**LOC100785706 (UspA domain-containing protein), Glycine max**

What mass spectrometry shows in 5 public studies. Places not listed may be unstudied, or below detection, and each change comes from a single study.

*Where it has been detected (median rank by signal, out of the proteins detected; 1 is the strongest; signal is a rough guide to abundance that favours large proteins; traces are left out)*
* seed  #1200 of 3500 (1 study)
* alternative protein food  #1400 of 4300 (1 study)
* leaf  #1700 of 4500 (2 studies, 910 to 2600)
* root  #2300 of 5500 (1 study)